**Mus musculus Lamb3 Laminin subunit beta-3**

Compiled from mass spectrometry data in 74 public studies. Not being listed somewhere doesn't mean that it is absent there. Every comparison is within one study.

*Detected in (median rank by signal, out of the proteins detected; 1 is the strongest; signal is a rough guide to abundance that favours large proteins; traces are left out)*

• lung tumor — no. 230 of 5500 (1 study)
• peritoneal fluid — no. 42 of 160 (1 study)
• back skin dermis — no. 250 of 1900 (1 study)
• cornea (Mus musculus with Homo sapiens) — no. 230 of 830 (1 study)
• cornea — no. 330 of 1000 (2 studies, 220 to 440)
• ear dermis — no. 550 of 2000 (1 study)
• paw skin — no. 1100 of 6900 (2 studies, 1100 to 1200)
• lung — no. 1100 of 5700 (16 studies, middle half 140 to 1700)
• cortical thymic epithelial cells — no. 1000 of 2900 (1 study)
• colon epithelium (Mus musculus with Citrobacter rodentium) — no. 1600 of 6300 (1 study)
• mammary tumor cells — no. 1200 of 2700 (1 study)
• EpH4 cells — no. 960 of 1800 (1 study)
• skin — no. 1200 of 2600 (3 studies, 240 to 3800)
• colon epithelial cells — no. 2000 of 5800 (4 studies, 1500 to 2900)
• colon (Mus musculus with Citrobacter rodentium) — no. 2000 of 4700 (1 study)
• intestinal crypts — no. 2000 of 3800 (2 studies, 1800 to 2100)
• AML12 cells — no. 2500 of 5600 (2 studies, 1500 to 3500)
• Hepa 1-6 cells — no. 3000 of 7800 (1 study)
• synovial fluid cells — no. 2000 of 3100 (1 study)
• naive CD4+ T cells — no. 2200 of 3800 (1 study)
• NIH-3T3 cells — no. 2700 of 5700 (1 study)
• hepatoma cells — no. 3400 of 8600 (1 study)
• thymus — no. 3400 of 7900 (2 studies, 2600 to 4200)
• back skin — no. 2300 of 3600 (1 study)
• liver-recruited macrophages — no. 2700 of 4600 (1 study)
• LM3 cells — no. 3000 of 5800 (1 study)
• proximal colon — no. 3500 of 5900 (1 study)
• stomach — no. 4000 of 7700 (2 studies, 3700 to 4200)
• distal colon — no. 3500 of 6000 (1 study)
• ileum — no. 3600 of 6100 (1 study)
• mIMCD3 cells — no. 3400 of 5400 (1 study)
• cortical GFP-negative cells — no. 3200 of 4700 (1 study)
• colon — no. 4500 of 8200 (4 studies, 2000 to 5800)
• intestinal epithelial cells — no. 4200 of 7300 (1 study)
• lung adenocarcinoma cells — no. 3700 of 5500 (1 study)
• iKras PDAC cells — no. 3600 of 5100 (1 study)
• pancreatic cancer cells — no. 4200 of 7100 (1 study)

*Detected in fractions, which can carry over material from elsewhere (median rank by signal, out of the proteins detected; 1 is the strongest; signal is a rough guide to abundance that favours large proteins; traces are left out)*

• prostate organoids, culture medium — no. 20 of 310 (1 study)
• TKE2 cells, extracellular vesicles — no. 75 of 1200 (1 study)
• keratinocytes, culture medium — no. 54 of 330 (1 study)
• lung, integral membranes — no. 160 of 2200 (1 study)
• lung, nuclear extract — no. 630 of 7400 (1 study)
• pancreas, extracellular matrix-enriched fraction — no. 290 of 1200 (1 study)
• lung, extracellular vesicles — no. 430 of 2600 (1 study)
• 8661 pancreatic cancer cells, culture medium — no. 460 of 2600 (1 study)
• pancreatic cancer cells, culture medium — no. 580 of 2800 (1 study)
• liver, nuclear extract — no. 1800 of 6500 (1 study)

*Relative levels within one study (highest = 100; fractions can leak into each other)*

• lung 100, stomach 7, large intestine 3
• paw skin 100
• fractions of 4T1 cells: motile vesicles 100, small extracellular vesicles 79, large extracellular vesicles 36, blebbisomes 30, down to 2800 g pellet 30

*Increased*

• day 17 vs day 15 — amniotic fluid of mouse fetuses — 8.6-fold (n=3)
• day 17 vs day 11 — amniotic fluid of mouse fetuses — 11-fold (n=3)
• wild-type C. rodentium-attached cells (6 dpi) vs uninfected — EpCAM+ colonic epithelial cells sorted from distal colon of C57BL/6 mice — 2.2-fold (n=3)
• CRM12 C. rodentium-attached cells (6 dpi) vs uninfected — EpCAM+ colonic epithelial cells sorted from distal colon of C57BL/6 mice — 2.6-fold (n=3)
• C. rodentium-attached vs non-attached cells, wild-type infection at 6 dpi — EpCAM+ colonic epithelial cells sorted from distal colon of C57BL/6 mice — 1.8-fold (n=3)
• C. rodentium-attached vs non-attached cells, CRM12 infection at 6 dpi — EpCAM+ colonic epithelial cells sorted from distal colon of C57BL/6 mice — 1.5-fold (n=3)
• Beng50 vs untreated, wild-type cells — cultured mouse cells with wild-type ZNG1 — 1.8-fold (n=4)
• cerulein-induced acute pancreatitis vs sham — pancreas of mice — 2.3-fold (n=6)
• old vs young — back skin of mice — 1.7-fold (n=4)

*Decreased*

• DSS colitis day 80 vs healthy — decellularized extracellular matrix of colon from mice — 3.3-fold (n=5)
• ethanol vs untreated, in Bbs4 knockout cells — mouse kidney medullary (KM) cells — 2.2-fold (n=3)
• BB94 vs DMSO — conditioned medium of cultured pancreatic cancer cells derived from KPCP mouse tumors — 1.8-fold (n=3)

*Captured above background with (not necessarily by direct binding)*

• ECM enrichment vs non-enriched lysate — lung tissue of mice — 2.9-fold (n=6, technical repeats)

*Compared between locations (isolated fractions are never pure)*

• MoVes vs large EVs — extracellular vesicles from mouse 4T1 breast cancer cells — 2.5-fold higher (n=3)
• villi vs crypts, both pair-fed — Mus musculus — 1.7-fold higher (n=7)
• lung vs liver, ZT7 — Mus musculus nuclear extract — quantified only in Lung ZT7 (n=3)